# Rattus norvegicus High affinity choline transporter 1 (Slc5a7)

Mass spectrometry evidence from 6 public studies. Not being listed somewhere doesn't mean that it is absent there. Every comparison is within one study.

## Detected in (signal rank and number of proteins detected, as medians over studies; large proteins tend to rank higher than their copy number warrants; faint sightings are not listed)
  left atrium: rank 3500 of 5600 (1 study)
  hippocampus: rank 4300 of 7300 (2 studies, 3100 to 5500)
  frontal cortex: rank 4500 of 6700 (1 study)

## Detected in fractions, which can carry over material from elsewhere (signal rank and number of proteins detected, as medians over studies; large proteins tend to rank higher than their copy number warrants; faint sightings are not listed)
  brain, synaptic vesicles: rank 450 of 2300 (2 studies, 330 to 560)

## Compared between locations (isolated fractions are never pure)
  synaptic vesicle fraction vs synaptosome fraction, in Rattus norvegicus brain: 30x higher (n=3)